velo, LD13895p in Drosophila melanogaster

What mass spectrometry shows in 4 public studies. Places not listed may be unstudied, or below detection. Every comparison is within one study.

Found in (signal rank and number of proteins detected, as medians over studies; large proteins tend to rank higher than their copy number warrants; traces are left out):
  prepupa	#2200 of 6900 (1 study)
  larva	#2100 of 5000 (1 study)
  S2R+ cells	#2100 of 4200 (1 study)
  testis	#2400 of 5700 (1 study)

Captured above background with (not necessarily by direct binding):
  hangover-GFP anti-GFP IP vs untagged control anti-GFP IP [nuclear extracts of Drosophila S2 cells]: 4.8-fold (n=3)